== Small molecules identified in feces of people with rheumatoid arthritis on an anti-inflammatory diet ==

Stool was sampled from people with active rheumatoid arthritis at visits during a pilot anti-inflammatory diet rich in whole grains. Extracts were analysed by untargeted reversed-phase LC-MS/MS in positive mode and compounds were named by spectral library matching. Gut bacteria convert host bile acids into secondary forms and transform many dietary plant compounds, so feces mixes host, microbial and food-derived molecules.

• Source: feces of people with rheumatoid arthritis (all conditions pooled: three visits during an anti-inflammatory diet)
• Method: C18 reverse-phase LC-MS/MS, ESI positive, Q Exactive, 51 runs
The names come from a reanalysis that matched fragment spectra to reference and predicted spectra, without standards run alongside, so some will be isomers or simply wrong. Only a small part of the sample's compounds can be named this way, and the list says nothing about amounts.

compound	runs identified in
Lithocholic acid	48/51
Tetrahydroharman-3-carboxylic acid	43/51
12-Ketolithocholic acid	39/51
Enterolactone	36/51
Piperine	36/51
Pantothenic acid	33/51
Riboflavin	27/51
Arginine	25/51
Glycoursodeoxycholic acid	22/51
Glycocholic acid	15/51
Piperolein B	15/51
Carnosol	14/51
Hydroxychloroquine	14/51
Cletoquine	11/51
N1-Acetylspermidine	11/51
Piperanine	9/51
Pipernonaline	9/51
Met-Val	8/51
N,N'-Diacetylcadaverine	8/51
Tyrosyl-proline	8/51
Thr-Phe	7/51
Valylphenylalanine	6/51
Ibuprofen carboxylic acid	5/51
Trihydroxycholestanoic acid	5/51
Didesethylchloroquine	4/51
Serylphenylalanine	4/51
Tyrosine	4/51
Valylproline	4/51
Famotidine	3/51
Glycyl-phenylalanine	3/51
Hypaphorine	3/51
Met-Phe	3/51
Pellitorine	3/51
Trazodone	3/51

Microbial secondary bile acids such as lithocholic and 12-ketolithocholic acid are among the most frequently matched compounds, together with enterolactone, a gut-bacterial product of plant lignans. A cluster of black-pepper alkaloids (piperine, piperolein B, piperanine, pipernonaline, pellitorine) and plant compounds like carnosol reflect diet, while hydroxychloroquine and its dealkylated metabolites reflect treatment. Spectral matching does not resolve bile acid isomers, so individual bile acid names are tentative. The 51 runs come from a smaller number of people, each sampled at up to three visits, so they are not 51 independent individuals.